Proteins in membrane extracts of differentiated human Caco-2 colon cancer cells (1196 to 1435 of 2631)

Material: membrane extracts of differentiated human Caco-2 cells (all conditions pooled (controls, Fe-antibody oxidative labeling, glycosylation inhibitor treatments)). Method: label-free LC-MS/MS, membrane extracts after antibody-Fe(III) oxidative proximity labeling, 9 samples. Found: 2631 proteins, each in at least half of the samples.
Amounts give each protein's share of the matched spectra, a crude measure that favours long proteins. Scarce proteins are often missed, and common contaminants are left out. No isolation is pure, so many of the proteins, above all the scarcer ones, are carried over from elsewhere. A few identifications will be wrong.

Rank	Symbol	Protein	Share (%)	Detected in	Annotated in
1196	HKDC1	Hexokinase HKDC1	0.017	8/9	cytoplasm and mitochondrion
1197	AK4	Adenylate kinase 4, mitochondrial	0.016	9/9	mitochondrion
1198	FIS1	Mitochondrial fission 1 protein	0.016	9/9	mitochondrion and peroxisome
1199	MFF	Mitochondrial fission factor	0.016	9/9	mitochondrion and peroxisome
1200	MTX2	Metaxin-2	0.016	9/9	mitochondrion
1201	USO1	General vesicular transport factor p115	0.016	9/9	cytoplasm and cytosol
1202	DHODH	Dihydroorotate dehydrogenase (quinone), mitochondrial	0.016	9/9	mitochondrion
1203	VTI1A	Vesicle transport through interaction with t-SNAREs homolog 1A	0.016	9/9	cytoplasmic vesicle and Golgi
1204	MGAT3	Beta-1,4-mannosyl-glycoprotein 4-beta-N-acetylglucosaminyltransferase	0.016	9/9	Golgi
1205	PKP4	Plakophilin-4	0.016	9/9	cell junction and desmosome
1206	DDX6	Probable ATP-dependent RNA helicase DDX6	0.016	9/9	cytoplasm and p-body
1207	LRCH4	Leucine-rich repeat and calponin homology domain-containing protein 4	0.016	9/9	cell membrane
1208	CD151	CD151 antigen	0.016	9/9	cell membrane
1209	TVP23B	Golgi apparatus membrane protein TVP23 homolog B	0.016	8/9	membrane
1210	PRDX5	Peroxiredoxin-5, mitochondrial	0.016	9/9	mitochondrion and cytoplasm
1211	MACROD1	ADP-ribose glycohydrolase MACROD1	0.016	9/9	nucleus
1212	LAMB1	Laminin subunit beta-1	0.016	9/9	secreted and extracellular space
1213	PAM16	Mitochondrial import inner membrane translocase subunit TIM16	0.016	9/9	mitochondrion
1214	HADH	Hydroxyacyl-coenzyme A dehydrogenase, mitochondrial	0.016	9/9	mitochondrion
1215	SEC61G	Protein transport protein Sec61 subunit gamma	0.016	9/9	endoplasmic reticulum
1216	MAGED2	Melanoma-associated antigen D2	0.016	9/9	
1217	EXOC3	Exocyst complex component 3	0.016	9/9	cytoplasm and perinuclear region
1218	STX5	Syntaxin-5	0.016	9/9	endoplasmic reticulum and Golgi
1219	SCO2	Protein SCO2 homolog, mitochondrial	0.016	9/9	mitochondrion
1220	GLT8D1	Glycosyltransferase 8 domain-containing protein 1	0.016	9/9	membrane
1221	CYBA	Cytochrome b-245 light chain	0.016	9/9	cell membrane
1222	RFT1	Man(5)GlcNAc(2)-PP-dolichol translocation protein RFT1	0.016	9/9	endoplasmic reticulum
1223	XYLT2	Xylosyltransferase 2	0.016	9/9	Golgi and secreted
1224	S100A11	Protein S100-A11	0.016	9/9	cytoplasm and nucleus
1225	RPLP2	Large ribosomal subunit protein P2	0.016	9/9	
1226	ENPP1	Ectonucleotide pyrophosphatase/phosphodiesterase family member 1	0.016	9/9	cell membrane and basolateral cell membrane
1227	SPCS1	Signal peptidase complex subunit 1	0.016	9/9	endoplasmic reticulum
1228	LAMTOR5	Ragulator complex protein LAMTOR5	0.016	9/9	lysosome and cytoplasm
1229	LAMP2	Lysosome-associated membrane glycoprotein 2	0.016	9/9	lysosome and endosome membrane
1230	TOMM7	Mitochondrial import receptor subunit TOM7 homolog	0.016	9/9	mitochondrion
1231	SYT7	Synaptotagmin-7	0.016	9/9	cell membrane and presynaptic cell membrane
1232	NF1	Neurofibromin	0.016	9/9	nucleus and nucleolus
1233	NRCAM	Neuronal cell adhesion molecule	0.016	9/9	cell membrane and cell projection
1234	SELENOI	Ethanolaminephosphotransferase 1	0.016	9/9	endoplasmic reticulum
1235	CCT8	T-complex protein 1 subunit theta	0.015	9/9	cytoplasm and cytoskeleton
1236	RPL31	Large ribosomal subunit protein eL31	0.015	9/9	cytoplasm
1237	ACOT2	Acyl-coenzyme A thioesterase 2, mitochondrial	0.015	9/9	mitochondrion
1238	MT-CO3	Cytochrome c oxidase subunit 3	0.015	9/9	mitochondrion
1239	ITCH	E3 ubiquitin-protein ligase Itchy homolog	0.015	9/9	cell membrane and cytoplasm
1240	FAM210A	Protein FAM210A	0.015	9/9	membrane and mitochondrion
1241	TMED3	Transmembrane emp24 domain-containing protein 3	0.015	9/9	endoplasmic reticulum and Golgi
1242	COX15	Heme A synthase COX15	0.015	9/9	mitochondrion
1243	RAP1A	Ras-related protein Rap-1A	0.015	9/9	cell membrane and cytoplasm
1244	PITRM1	Presequence protease, mitochondrial	0.015	9/9	mitochondrion
1245	ICAM1	Intercellular adhesion molecule 1	0.015	9/9	membrane
1246	DSTN	Destrin	0.015	9/9	
1247	SSR2	Translocon-associated protein subunit beta	0.015	9/9	endoplasmic reticulum
1248	MRPS30	Large ribosomal subunit protein mL65	0.015	9/9	mitochondrion
1249	NOMO1	BOS complex subunit NOMO1	0.015	9/9	endoplasmic reticulum
1250	RPL36A	Large ribosomal subunit protein eL42	0.015	8/9	cytoplasm
1251	ARPC4	Actin-related protein 2/3 complex subunit 4	0.015	9/9	cytoplasm and cytoskeleton
1252	EIF4A3	Eukaryotic initiation factor 4A-III	0.015	9/9	nucleus and cytoplasm
1253	ATIC	Bifunctional purine biosynthesis protein ATIC	0.015	9/9	cytoplasm and cytosol
1254	RPS25	Small ribosomal subunit protein eS25	0.015	9/9	cytoplasm
1255	ZW10	Centromere/kinetochore protein zw10 homolog	0.015	9/9	cytoplasm and endoplasmic reticulum
1256	YBX1	Y-box-binding protein 1	0.015	8/9	cytoplasm and nucleus
1257	HNRNPUL2	Heterogeneous nuclear ribonucleoprotein U-like protein 2	0.015	9/9	nucleus
1258	PDXDC1	Pyridoxal-dependent decarboxylase domain-containing protein 1	0.015	9/9	
1259	AHCY	Adenosylhomocysteinase	0.015	9/9	cytoplasm and melanosome
1260	KALRN	Kalirin	0.015	9/9	cytoplasm and cytoskeleton
1261	UBE2G2	Ubiquitin-conjugating enzyme E2 G2	0.015	9/9	endoplasmic reticulum and lipid droplet
1262	MARCHF5	E3 ubiquitin-protein ligase MARCHF5	0.015	9/9	mitochondrion and endoplasmic reticulum
1263	SARG	Specifically androgen-regulated gene protein	0.015	8/9	cytoplasm
1264	TMEM106B	Transmembrane protein 106B	0.015	9/9	late endosome membrane and lysosome
1265	CGN	Cingulin	0.015	9/9	cell junction and tight junction
1266	ACADSB	Short/branched chain specific acyl-CoA dehydrogenase, mitochondrial	0.015	9/9	mitochondrion
1267	MPC1	Mitochondrial pyruvate carrier 1	0.015	9/9	mitochondrion
1268	LMAN2L	VIP36-like protein	0.015	9/9	endoplasmic reticulum and Golgi
1269	PTGIS	Prostacyclin synthase	0.015	9/9	endoplasmic reticulum
1270	CD63	CD63 antigen	0.015	9/9	cell membrane and lysosome
1271	SLC25A40	Mitochondrial glutathione transporter SLC25A40	0.015	9/9	mitochondrion
1272	GALNT4	Polypeptide N-acetylgalactosaminyltransferase 4	0.015	9/9	Golgi
1273	ARF1	ADP-ribosylation factor 1	0.015	5/9	Golgi and synapse
1274	NUP54	Nucleoporin p54	0.015	9/9	nucleus and nuclear pore complex
1275	ARL1	ADP-ribosylation factor-like protein 1	0.015	9/9	Golgi and membrane
1276	ATP6AP2	Renin receptor	0.015	9/9	endoplasmic reticulum and lysosome
1277	CLCN3	H(+)/Cl(-) exchange transporter 3	0.015	9/9	early endosome membrane and late endosome membrane
1278	TMCO1	Calcium load-activated calcium channel	0.015	9/9	endoplasmic reticulum and Golgi
1279	DERL1	Derlin-1	0.015	9/9	endoplasmic reticulum
1280	NDUFB6	NADH dehydrogenase [ubiquinone] 1 beta subcomplex subunit 6	0.015	9/9	mitochondrion
1281	MTFP1	Mitochondrial fission process protein 1	0.015	9/9	mitochondrion
1282	ACTG1	Actin, cytoplasmic 2	0.015	9/9	cytoplasm and cytoskeleton
1283	RBM39	RNA-binding protein 39	0.015	9/9	nucleus
1284	NAPA	Alpha-soluble NSF attachment protein	0.015	9/9	cell membrane
1285	CRB3	Protein crumbs homolog 3	0.015	9/9	apical cell membrane and cell junction
1286	CMAS	N-acylneuraminate cytidylyltransferase	0.015	9/9	nucleus
1287	LAMA5	Laminin subunit alpha-5	0.015	9/9	secreted and extracellular space
1288	TMEM14C	Transmembrane protein 14C	0.015	9/9	mitochondrion
1289	CLCC1	Chloride channel CLIC-like protein 1	0.015	9/9	endoplasmic reticulum
1290	RPS20	Small ribosomal subunit protein uS10	0.015	9/9	cytoplasm
1291	CLPTM1L	Lipid scramblase CLPTM1L	0.015	9/9	endoplasmic reticulum
1292	PEX16	Peroxisomal membrane protein PEX16	0.015	9/9	peroxisome
1293	ATP6AP1	V-type proton ATPase subunit S1	0.015	9/9	endoplasmic reticulum and cytoplasmic vesicle
1294	ATP6V1F	V-type proton ATPase subunit F	0.015	9/9	cytoplasmic vesicle and secretory vesicle
1295	LRP2	Low-density lipoprotein receptor-related protein 2	0.014	8/9	apical cell membrane and endosome lumen
1296	PTPRG	Receptor-type tyrosine-protein phosphatase gamma	0.014	9/9	membrane
1297	MVP	Major vault protein	0.014	9/9	cytoplasm and nucleus
1298	CYCS	Cytochrome c	0.014	9/9	mitochondrion
1299	ACAD9	Complex I assembly factor ACAD9, mitochondrial	0.014	9/9	mitochondrion
1300	CPVL	Probable serine carboxypeptidase CPVL	0.014	9/9	
1301	DNAJC25	DnaJ homolog subfamily C member 25	0.014	9/9	membrane
1302	DIABLO	Diablo IAP-binding mitochondrial protein	0.014	9/9	mitochondrion and cytoplasm
1303	APRT	Adenine phosphoribosyltransferase	0.014	9/9	cytoplasm
1304	CTTN	Src substrate cortactin	0.014	9/9	cytoplasm and cytoskeleton
1305	PGAM5	Serine/threonine-protein phosphatase PGAM5, mitochondrial	0.014	9/9	mitochondrion
1306	ZC3HAV1	Zinc finger CCCH-type antiviral protein 1	0.014	9/9	cytoplasm and nucleus
1307	TMEM62	Transmembrane protein 62	0.014	9/9	membrane
1308	SLC4A7	Sodium bicarbonate cotransporter 3	0.014	9/9	basolateral cell membrane and apical cell membrane
1309	SLC26A3	Chloride anion exchanger	0.014	9/9	apical cell membrane and membrane
1310	UXS1	UDP-glucuronic acid decarboxylase 1	0.014	9/9	Golgi
1311	MT-ND4	NADH-ubiquinone oxidoreductase chain 4	0.014	9/9	mitochondrion
1312	EIF3A	Eukaryotic translation initiation factor 3 subunit A	0.014	9/9	cytoplasm
1313	NDUFS7	NADH dehydrogenase [ubiquinone] iron-sulfur protein 7, mitochondrial	0.014	9/9	mitochondrion
1314	EMC2	ER membrane protein complex subunit 2	0.014	9/9	endoplasmic reticulum
1315	CD276	CD276 antigen	0.014	9/9	membrane
1316	PAPSS2	Bifunctional 3'-phosphoadenosine 5'-phosphosulfate synthase 2	0.014	8/9	
1317	NDUFA10	NADH dehydrogenase [ubiquinone] 1 alpha subcomplex subunit 10, mitochondrial	0.014	9/9	mitochondrion
1318	OSBPL8	Oxysterol-binding protein-related protein 8	0.014	9/9	endoplasmic reticulum and nucleus
1319	MGRN1	E3 ubiquitin-protein ligase MGRN1	0.014	9/9	early endosome and cytoplasm
1320	RPL37A	Large ribosomal subunit protein eL43	0.014	9/9	cytoplasm
1321	DNAJC1	DnaJ homolog subfamily C member 1	0.014	9/9	endoplasmic reticulum and nucleus
1322	ERLEC1	Endoplasmic reticulum lectin 1	0.014	9/9	endoplasmic reticulum
1323	DNAJB11	DnaJ homolog subfamily B member 11	0.014	9/9	endoplasmic reticulum
1324	TMEM63B	Mechanosensitive cation channel TMEM63B	0.014	9/9	cell membrane and endoplasmic reticulum
1325	BCL2L13	Bcl-2-like protein 13	0.014	9/9	mitochondrion and nucleus
1326	NUP214	Nuclear pore complex protein Nup214	0.014	9/9	nucleus and nuclear pore complex
1327	ARFGEF2	Brefeldin A-inhibited guanine nucleotide-exchange protein 2	0.014	9/9	cytoplasm and membrane
1328	POFUT1	GDP-fucose protein O-fucosyltransferase 1	0.014	9/9	endoplasmic reticulum
1329	CCT2	T-complex protein 1 subunit beta	0.014	9/9	cytoplasm
1330	SDC4	Syndecan-4	0.014	9/9	membrane and secreted
1331	PARP1	Poly [ADP-ribose] polymerase 1	0.014	7/9	chromosome and nucleus
1332	URB1	Nucleolar pre-ribosomal-associated protein 1	0.014	6/9	nucleus and nucleolus
1333	SPCS3	Signal peptidase complex subunit 3	0.014	9/9	endoplasmic reticulum
1334	RPL7L1	Ribosomal protein uL30-like	0.013	9/9	
1335	SLC5A6	Sodium-dependent multivitamin transporter	0.013	9/9	cell membrane and apical cell membrane
1336	G3BP1	Ras GTPase-activating protein-binding protein 1	0.013	9/9	cytoplasm and cytosol
1337	RNF149	E3 ubiquitin-protein ligase RNF149	0.013	9/9	membrane
1338	IGF2BP3	Insulin-like growth factor 2 mRNA-binding protein 3	0.013	9/9	nucleus and cytoplasm
1339	YIPF3	Protein YIPF3	0.013	9/9	cell membrane and cytoplasm
1340	SNX27	Sorting nexin-27	0.013	7/9	early endosome membrane and cytoplasm
1341	MRPS26	Small ribosomal subunit protein mS26	0.013	9/9	mitochondrion
1342	SLC25A17	Peroxisomal membrane protein PMP34	0.013	9/9	cytoplasm and peroxisome
1343	PLXNA1	Plexin-A1	0.013	9/9	cell membrane
1344	EXOC2	Exocyst complex component 2	0.013	9/9	midbody and midbody ring
1345	HNRNPH3	Heterogeneous nuclear ribonucleoprotein H3	0.013	9/9	nucleus
1346	IGF1R	Insulin-like growth factor 1 receptor	0.013	9/9	cell membrane
1347	MCFD2	Multiple coagulation factor deficiency protein 2	0.013	9/9	endoplasmic reticulum and Golgi
1348	ECI2	Enoyl-CoA delta isomerase 2	0.013	9/9	mitochondrion and peroxisome
1349	NDUFB5	NADH dehydrogenase [ubiquinone] 1 beta subcomplex subunit 5, mitochondrial	0.013	9/9	mitochondrion
1350	SLC27A4	Long-chain fatty acid transport protein 4	0.013	9/9	endoplasmic reticulum
1351	VARS1	Valine--tRNA ligase	0.013	8/9	
1352	NSF	Vesicle-fusing ATPase	0.013	9/9	cytoplasm
1353	PRDX4	Peroxiredoxin-4	0.013	9/9	cytoplasm and endoplasmic reticulum
1354	TAP1	Antigen peptide transporter 1	0.013	9/9	endoplasmic reticulum
1355	LTBR	Tumor necrosis factor receptor superfamily member 3	0.013	9/9	membrane
1356	DDX1	ATP-dependent RNA helicase DDX1	0.013	9/9	nucleus and cytoplasm
1357	RAB5B	Ras-related protein Rab-5B	0.013	9/9	cell membrane and early endosome membrane
1358	EIF5A	Eukaryotic translation initiation factor 5A-1	0.013	9/9	cytoplasm and nucleus
1359	SLC38A2	Sodium-coupled neutral amino acid symporter 2	0.013	9/9	cell membrane
1360	SLC29A1	Equilibrative nucleoside transporter 1	0.013	9/9	basolateral cell membrane and apical cell membrane
1361	SUPT16H	FACT complex subunit SPT16	0.013	9/9	nucleus and chromosome
1362	SLC5A3	Sodium/myo-inositol cotransporter	0.013	8/9	apical cell membrane and basolateral cell membrane
1363	ATRN	Attractin	0.013	9/9	cell membrane and secreted
1364	TMED1	Transmembrane emp24 domain-containing protein 1	0.013	9/9	cell membrane and endoplasmic reticulum
1365	SLC17A5	Sialin	0.013	9/9	basolateral cell membrane and cytoplasmic vesicle
1366	ACADS	Short-chain specific acyl-CoA dehydrogenase, mitochondrial	0.013	9/9	mitochondrion
1367	DNAJA3	DnaJ homolog subfamily A member 3, mitochondrial	0.013	9/9	mitochondrion and cytoplasm
1368	ALG9	Alpha-1,2-mannosyltransferase ALG9	0.013	9/9	endoplasmic reticulum
1369	RTCB	RNA-splicing ligase RtcB homolog	0.013	9/9	nucleus and cytoplasm
1370	PSMC3	26S proteasome regulatory subunit 6A	0.013	9/9	cytoplasm and nucleus
1371	GNG12	Guanine nucleotide-binding protein G(I)/G(S)/G(O) subunit gamma-12	0.013	9/9	cell membrane
1372	YIPF2	Protein YIPF2	0.013	9/9	Golgi and late endosome membrane
1373	GFM1	Elongation factor G, mitochondrial	0.013	9/9	mitochondrion
1374	EIF6	Eukaryotic translation initiation factor 6	0.013	9/9	cytoplasm and nucleus
1375	MPZL2	Myelin protein zero-like protein 2	0.013	9/9	membrane
1376	MRPL28	Large ribosomal subunit protein bL28m	0.013	9/9	mitochondrion
1377	CDS1	Phosphatidate cytidylyltransferase 1	0.013	9/9	endoplasmic reticulum
1378	IQGAP3	Ras GTPase-activating-like protein IQGAP3	0.013	8/9	
1379	PSMA1	Proteasome subunit alpha type-1	0.013	9/9	cytoplasm and nucleus
1380	MAP7	Ensconsin	0.013	9/9	cytoplasm and perinuclear region
1381	CCDC127	Coiled-coil domain-containing protein 127	0.013	9/9	
1382	ARF5	ADP-ribosylation factor 5	0.013	9/9	Golgi and cytoplasm
1383	TMEM94	Transmembrane protein 94	0.013	9/9	endoplasmic reticulum
1384	MT-ND2	NADH-ubiquinone oxidoreductase chain 2	0.013	9/9	mitochondrion
1385	COX7C	Cytochrome c oxidase subunit 7C, mitochondrial	0.013	9/9	mitochondrion
1386	CARMIL1	F-actin-uncapping protein LRRC16A	0.013	9/9	cytoplasm and cytoskeleton
1387	MOSPD2	Motile sperm domain-containing protein 2	0.012	9/9	endoplasmic reticulum
1388	LAD1	Ladinin-1	0.012	9/9	secreted and extracellular space
1389	MRPL47	Large ribosomal subunit protein uL29m	0.012	9/9	mitochondrion
1390	DNAJA2	DnaJ homolog subfamily A member 2	0.012	9/9	membrane
1391	SRP68	Signal recognition particle subunit SRP68	0.012	9/9	cytoplasm and nucleus
1392	SEPTIN11	Septin-11	0.012	9/9	cytoplasm and cytoskeleton
1393	ALG8	Dolichyl pyrophosphate Glc1Man9GlcNAc2 alpha-1,3-glucosyltransferase	0.012	9/9	endoplasmic reticulum
1394	PTPMT1	Phosphatidylglycerophosphatase and protein-tyrosine phosphatase 1	0.012	9/9	mitochondrion
1395	TMEM63A	Mechanosensitive cation channel TMEM63A	0.012	9/9	lysosome and early endosome membrane
1396	ABCF1	ATP-binding cassette sub-family F member 1	0.012	9/9	cytoplasm and nucleus
1397	SMCHD1	Structural maintenance of chromosomes flexible hinge domain-containing protein 1	0.012	7/9	chromosome
1398	PRKAG1	5'-AMP-activated protein kinase subunit gamma-1	0.012	9/9	
1399	VPS45	Vacuolar protein sorting-associated protein 45	0.012	9/9	Golgi and endosome membrane
1400	SEC13	Protein SEC13 homolog	0.012	9/9	cytoplasmic vesicle and copii-coated vesicle membrane
1401	PDLIM5	PDZ and LIM domain protein 5	0.012	9/9	postsynaptic density and presynapse
1402	MGAT4A	Alpha-1,3-mannosyl-glycoprotein 4-beta-N-acetylglucosaminyltransferase A	0.012	9/9	Golgi and secreted
1403	BRI3BP	BRI3-binding protein	0.012	9/9	mitochondrion
1404	CAT	Catalase	0.012	9/9	peroxisome
1405	TUBA1C	Tubulin alpha-1C chain	0.012	9/9	cytoplasm and cytoskeleton
1406	BCAP29	B-cell receptor-associated protein 29	0.012	9/9	endoplasmic reticulum
1407	MFSD10	Major facilitator superfamily domain-containing protein 10	0.012	9/9	nucleus and cell membrane
1408	LGALS8	Galectin-8	0.012	9/9	cytoplasmic vesicle and cytoplasm
1409	BDH1	D-beta-hydroxybutyrate dehydrogenase, mitochondrial	0.012	9/9	mitochondrion
1410	CNOT1	CCR4-NOT transcription complex subunit 1	0.012	8/9	cytoplasm and p-body
1411	HLA-B	HLA class I histocompatibility antigen, B alpha chain	0.012	8/9	cell membrane and endoplasmic reticulum
1412	PIEZO1	Piezo-type mechanosensitive ion channel component 1	0.012	8/9	endoplasmic reticulum and cell membrane
1413	FN3K	Fructosamine-3-kinase	0.012	9/9	
1414	CANT1	Soluble calcium-activated nucleotidase 1	0.012	9/9	endoplasmic reticulum and Golgi
1415	EPS8L3	Epidermal growth factor receptor kinase substrate 8-like protein 3	0.012	9/9	cytoplasm
1416	TOR1AIP2	Torsin-1A-interacting protein 2	0.012	9/9	endoplasmic reticulum and nucleus
1417	SYMPK	Symplekin	0.012	9/9	cytoplasm and cytoskeleton
1418	CD99	CD99 antigen	0.012	9/9	membrane
1419	NIPSNAP2	Protein NipSnap homolog 2	0.012	8/9	mitochondrion
1420	CTSD	Cathepsin D	0.012	9/9	lysosome and melanosome
1421	UNC50	Protein unc-50 homolog	0.012	9/9	nucleus and Golgi
1422	STARD10	START domain-containing protein 10	0.012	9/9	cell projection and cilium
1423	MRPL12	Large ribosomal subunit protein bL12m	0.012	8/9	mitochondrion
1424	FABP1	Fatty acid-binding protein, liver	0.012	9/9	cytoplasm
1425	SLC39A5	Zinc transporter ZIP5	0.012	9/9	basolateral cell membrane
1426	RAB3GAP2	Rab3 GTPase-activating protein non-catalytic subunit	0.012	8/9	cytoplasm and endoplasmic reticulum
1427	BAIAP2L1	BAR/IMD domain-containing adapter protein 2-like 1	0.012	9/9	cytoplasm and cytoskeleton
1428	JAK1	Tyrosine-protein kinase JAK1	0.012	9/9	endomembrane system
1429	ATP5MJ	ATP synthase F(0) complex subunit j, mitochondrial	0.012	9/9	mitochondrion
1430	MARCKSL1	MARCKS-related protein	0.012	9/9	cytoplasm and cytoskeleton
1431	TM9SF1	Transmembrane 9 superfamily member 1	0.012	9/9	lysosome and cytoplasmic vesicle
1432	GBF1	Golgi-specific brefeldin A-resistance guanine nucleotide exchange factor 1	0.012	9/9	Golgi and endoplasmic reticulum
1433	PIK3C2A	Phosphatidylinositol 4-phosphate 3-kinase C2 domain-containing subunit alpha	0.012	8/9	cell membrane and cytoplasmic vesicle
1434	TIMM17B	Mitochondrial import inner membrane translocase subunit Tim17-B	0.012	9/9	mitochondrion
1435	SLC44A2	Choline transporter-like protein 2	0.012	8/9	cell membrane and mitochondrion